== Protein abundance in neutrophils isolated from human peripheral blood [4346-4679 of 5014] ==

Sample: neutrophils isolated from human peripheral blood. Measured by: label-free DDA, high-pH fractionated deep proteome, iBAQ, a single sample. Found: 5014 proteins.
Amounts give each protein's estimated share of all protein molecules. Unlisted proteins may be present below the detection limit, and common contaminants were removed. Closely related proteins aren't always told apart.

gene,accession,share (ppm)
PDK2,Q15119,0.6
GLMN,Q92990,0.59
AKAP8L,Q9ULX6,0.59
TMEM65,Q6PI78,0.59
CCDC88A,Q3V6T2,0.59
ATG4C,Q96DT6,0.59
CASC3,O15234,0.59
NOL7,Q9UMY1,0.59
MZT2B/MZT2A,Q6NZ67,0.59
PAN3,Q58A45,0.59
TRIM65,Q6PJ69,0.58
PRCC,Q92733,0.58
MCM6,Q14566,0.58
NR1H2,P55055,0.58
TMF1,P82094,0.58
NMRK1,Q9NWW6,0.58
ANKMY2,Q8IV38,0.58
LIN9,Q5TKA1,0.58
TBRG4,Q969Z0,0.58
SERPINA4,P29622,0.58
DNAH1,Q9P2D7,0.58
CFAP298,P57076,0.57
TGFBR2,P37173,0.57
ZSWIM8,A7E2V4,0.57
SUZ12,Q15022,0.57
MED23,Q9ULK4,0.57
FIG4,Q92562,0.56
FBXO45,P0C2W1,0.56
POGLUT1,Q8NBL1,0.56
ZFYVE26,Q68DK2,0.56
ZNG1A/ZNG1B/ZNG1E/…,Q9BRT8,0.56
BRIX1,Q8TDN6,0.56
MYO1E,Q12965,0.56
HGH1,Q9BTY7,0.56
SAMD9L,Q8IVG5,0.56
AGPAT5,Q9NUQ2,0.56
SP2,Q02086,0.56
RAP2A,P10114,0.55
ITPR1,Q14643,0.55
SARM1,Q6SZW1,0.55
MED16,Q9Y2X0,0.55
GFM2,Q969S9,0.55
TXLNA,P40222,0.55
LRRC31,Q6UY01,0.55
PDRG1,Q9NUG6,0.54
NDST1,P52848,0.54
TP53BP1,Q12888,0.54
DOCK9,Q9BZ29,0.54
DHX8,Q14562,0.53
PKN2,Q16513,0.53
FTO,Q9C0B1,0.53
SMC2,O95347,0.53
NBN,O60934,0.53
ERCC2,P18074,0.53
KBTBD2,Q8IY47,0.53
FKBP11,Q9NYL4,0.53
MYH10,P35580,0.53
INTS8,Q75QN2,0.53
ADD2,P35612,0.53
GNPDA2,Q8TDQ7,0.53
GTF3C2,Q8WUA4,0.52
DNAJC1,Q96KC8,0.52
THAP12,O43422,0.52
PNISR,Q8TF01,0.52
UBN1,Q9NPG3,0.52
SLC33A1,O00400,0.52
SCAF1,Q9H7N4,0.52
NMNAT3,Q96T66,0.52
TRAP1,Q12931,0.52
PRRC2A,P48634,0.52
ACBD6,Q9BR61,0.51
POLR1B,Q9H9Y6,0.51
NOLC1,Q14978,0.51
RNF14,Q9UBS8,0.51
DHRSX,Q8N5I4,0.51
GTF3C5,Q9Y5Q8,0.51
OMA1,Q96E52,0.51
MCM3AP,O60318,0.5
XRN1,Q8IZH2,0.5
ABTB1,Q969K4,0.5
SNX14,Q9Y5W7,0.5
MED24,O75448,0.5
MAPDA,Q6DHV7,0.5
RRP9,O43818,0.5
MRPL50,Q8N5N7,0.5
PEX5,P50542,0.5
GTDC1,Q4AE62,0.49
APOBEC3C,Q9NRW3,0.49
TBC1D14/TBC1D12,Q9P2M4,0.49
KNTC1,P50748,0.49
PCCB,P05166,0.49
TAGAP,Q8N103,0.49
GAN,Q9H2C0,0.49
HAT1,O14929,0.49
MSRB2,Q9Y3D2,0.49
COMTD1,Q86VU5,0.49
NAA16,Q6N069,0.48
NLRC3,Q7RTR2,0.48
MTCH1,Q9NZJ7,0.48
KIF4A,O95239,0.48
EPG5,Q9HCE0,0.48
ZC3H14,Q6PJT7,0.48
CCNH,P51946,0.48
ASPH,Q12797,0.48
DDX59,Q5T1V6,0.48
SPRYD4,Q8WW59,0.48
COG8,Q96MW5,0.47
GALNT3,Q14435,0.47
SPRY2,O43597,0.47
SNX4,O95219,0.47
ZNF404/ZNF420,Q494X3,0.47
ACBD5,Q5T8D3,0.47
PICK1,Q9NRD5,0.47
CEP135,Q66GS9,0.47
CRELD2,Q6UXH1,0.47
MAP3K4,Q9Y6R4,0.47
ZDHHC13,Q8IUH4,0.47
ALKBH4,Q9NXW9,0.46
ERF,P50548,0.46
MLYCD,O95822,0.46
ZPR1,O75312,0.46
CEP152,O94986,0.46
SNX20,Q7Z614,0.46
ASCC3,Q8N3C0,0.46
SMG1,Q96Q15,0.46
NFATC3,Q12968,0.46
DUS2,Q9NX74,0.45
GOPC,Q9HD26,0.45
NISCH,Q9Y2I1,0.45
PSMG1,O95456,0.45
ITGA5,P08648,0.45
RAPGEF1,Q13905,0.45
RSF1,Q96T23,0.45
ENGASE,Q8NFI3,0.45
SESTD1,Q86VW0,0.45
RING1,Q06587,0.45
SNUPN,O95149,0.44
SARS2,Q9NP81,0.44
MFN1,Q8IWA4,0.44
TBKBP1,A7MCY6,0.44
HSPA13,P48723,0.44
IL1R2,P27930,0.44
MRPL46,Q9H2W6,0.44
ARMC6,Q6NXE6,0.44
ALG9,Q9H6U8,0.43
NDUFS7,O75251,0.43
YARS2,Q9Y2Z4,0.43
ARHGAP35,Q9NRY4,0.43
AHCYL2,Q96HN2,0.43
ABCF2,Q9UG63,0.43
NUP42,O15504,0.43
HAUS1,Q96CS2,0.43
UGDH,O60701,0.43
C6,P13671,0.43
CEP120,Q8N960,0.43
PRPF3,O43395,0.43
KLHL22,Q53GT1,0.43
VTI1A,Q96AJ9,0.43
ZNRF2,Q8NHG8,0.43
PPP1R10,Q96QC0,0.43
TBC1D17,Q9HA65,0.43
ABCD1,P33897,0.43
PRXL2A,Q9BRX8,0.42
RAF1,P04049,0.42
ARAP2,Q8WZ64,0.42
FCGR1BP/FCGR1A,Q92637,0.42
AFG2B,Q9BVQ7,0.42
AMT,P48728,0.42
WNK2,Q9Y3S1,0.42
PRMT1,Q99873,0.42
HLA-DQB1,P01920,0.42
ACOT7,O00154,0.42
CACUL1,Q86Y37,0.42
DSTYK,Q6XUX3,0.41
RBBP6,Q7Z6E9,0.41
GNPNAT1,Q96EK6,0.41
METTL5,Q9NRN9,0.41
MTMR1,Q13613,0.41
BRAP,Q7Z569,0.41
B3GAT3,O94766,0.41
EHBP1,Q8NDI1,0.41
LRP1,Q07954,0.41
INTS9,Q9NV88,0.41
TECPR2,O15040,0.41
RIOK3,O14730,0.41
PI4K2A,Q9BTU6,0.41
LAS1L,Q9Y4W2,0.4
MSL2,Q9HCI7,0.4
HSPB6,O14558,0.4
MAPKAP1,Q9BPZ7,0.4
DNAJC10,Q8IXB1,0.4
RSBN1L,Q6PCB5,0.4
EXOSC8,Q96B26,0.4
BOLA1,Q9Y3E2,0.39
PTGR3,Q8N4Q0,0.39
LRRC1,Q9BTT6,0.39
NCAPG,Q9BPX3,0.39
ANAPC4,Q9UJX5,0.39
KATNA1,O75449,0.39
NSD3,Q9BZ95,0.39
MAPK8IP3,Q9UPT6,0.39
PACS2,Q86VP3,0.39
STX16,O14662,0.39
ZNF292,O60281,0.39
CIAO3,Q9H6Q4,0.38
DNMT3A,Q9Y6K1,0.38
HSPA2,P54652,0.38
ESS2,Q96DF8,0.38
ZNF512B,Q96KM6,0.38
EIF2B4,Q9UI10,0.38
RBM33,Q96EV2,0.38
GAB2,Q9UQC2,0.38
GPR107,Q5VW38,0.38
CHD2,O14647,0.37
CACTIN,Q8WUQ7,0.37
MICALL2,Q8IY33,0.37
MRPL18,Q9H0U6,0.37
CMPK2,Q5EBM0,0.37
NCDN,Q9UBB6,0.37
KDELR2/KDELR1,P33947,0.36
STAP1,Q9ULZ2,0.36
TAF2,Q6P1X5,0.36
BRD2,P25440,0.36
SPATA13,Q96N96,0.36
ARID4A,P29374,0.36
RBL2,Q08999,0.36
PCF11,O94913,0.36
LTN1,O94822,0.36
GFM1,Q96RP9,0.36
ROGDI,Q9GZN7,0.36
AKAP9,Q99996,0.36
TADA1,Q96BN2,0.36
RB1,P06400,0.36
ZFYVE27,Q5T4F4,0.36
NSMAF,Q92636,0.36
C1GALT1,Q9NS00,0.36
PCID2,Q5JVF3,0.35
FEM1B,Q9UK73,0.35
DYNC1LI2,O43237,0.35
PLEKHM2,Q8IWE5,0.35
ARHGEF11,O15085,0.35
MRPS24,Q96EL2,0.35
CCDC186,Q7Z3E2,0.35
RSRC2,Q7L4I2,0.35
ZMYND8,Q9ULU4,0.35
F12,P00748,0.35
CBLL1,Q75N03,0.35
HSDL1,Q3SXM5,0.35
ZMIZ2/ZMIZ1,Q8NF64,0.35
OAT,P04181,0.35
MAU2,Q9Y6X3,0.35
TBC1D8,O95759,0.35
TASOR2,Q5VWN6,0.35
PHF20L1,A8MW92,0.34
POGZ,Q7Z3K3,0.34
CMTR1,Q8N1G2,0.34
GRAMD1A,Q96CP6,0.34
NUDT9,Q9BW91,0.34
LRRC41,Q15345,0.34
IKZF3,Q9UKT9,0.34
POP1,Q99575,0.34
UAP1L1,Q3KQV9,0.34
YTHDC1,Q96MU7,0.34
MAN1A1,P33908,0.34
DICER1,Q9UPY3,0.34
FYCO1,Q9BQS8,0.34
ABAT,P80404,0.34
ZC3H13,Q5T200,0.34
NAXD,Q8IW45,0.34
HDAC4,P56524,0.33
PGPEP1,Q9NXJ5,0.33
MRPL17,Q9NRX2,0.33
TRIP4,Q15650,0.33
VCAM1,P19320,0.33
UBA52,M0R2S1,0.33
TERF1,P54274,0.33
CDK6,Q00534,0.33
CPN2,P22792,0.33
OTUD4,Q01804,0.33
RAD54L2,Q9Y4B4,0.33
SMPD2,O60906,0.33
ZWILCH,Q9H900,0.33
RERE,Q9P2R6,0.33
AP4B1,Q9Y6B7,0.32
ITPRID2,P28290,0.32
MACF1,H3BQK9,0.32
GNL3,Q9BVP2,0.32
UVRAG,Q9P2Y5,0.32
KLHL36,Q8N4N3,0.32
SRBD1,Q8N5C6,0.32
IRS2,Q9Y4H2,0.32
RNMT,O43148,0.32
TBC1D8B,Q0IIM8,0.31
NFS1,Q9Y697,0.31
PAPSS2,O95340,0.31
TSC1,Q92574,0.31
MRPL19,P49406,0.31
ATG2A,Q2TAZ0,0.31
SMCR8,Q8TEV9,0.31
RBSN,Q9H1K0,0.31
USP12/USP46,O75317,0.31
OASL,Q15646,0.31
KHDC4,Q7Z7F0,0.31
ADAM17,P78536,0.31
PHAF1,Q9BSU1,0.31
SLC35B2,Q8TB61,0.31
PKNOX1,P55347,0.31
ZNF652,Q9Y2D9,0.3
APOF,Q13790,0.3
IGFALS,P35858,0.3
KTI12,Q96EK9,0.3
EDC3,Q96F86,0.3
FAM120B,Q96EK7,0.3
DHX16,O60231,0.3
BCCIP,Q9P287,0.3
UFSP2,Q9NUQ7,0.3
ADNP,Q9H2P0,0.3
MRPL39,Q9NYK5,0.3
DHTKD1,Q96HY7,0.3
ELP1,O95163,0.3
RRP12,Q5JTH9,0.3
SHTN1,A0MZ66,0.3
COG4,Q9H9E3,0.3
CXXC1,Q9P0U4,0.3
MRPL14,Q6P1L8,0.29
PTCD3,Q96EY7,0.29
SNX8,Q9Y5X2,0.29
WRN,Q14191,0.29
AGO3,Q9H9G7,0.29
PHIP,Q8WWQ0,0.29
BCKDHA,P12694,0.29
ZC3H7A,Q8IWR0,0.29
DIS3L2,Q8IYB7,0.29
GNE,Q9Y223,0.28